# ABCG6, ABC transporter G family member 6, Arabidopsis thaliana [Q9FNB5]

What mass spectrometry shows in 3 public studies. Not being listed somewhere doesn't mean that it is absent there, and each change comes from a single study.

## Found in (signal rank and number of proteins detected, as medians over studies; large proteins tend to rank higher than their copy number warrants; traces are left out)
- root  #2800 of 4700 (2 studies, 2600 to 2900)

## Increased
- nitrogen starvation vs control with nitrogen, in atg5 knockout [Arabidopsis thaliana plants]: quantified only in atg5 N starvation (n=4)
- nitrogen starvation vs control with nitrogen, in atg7 knockout [Arabidopsis thaliana plants]: 3.1-fold (n=4)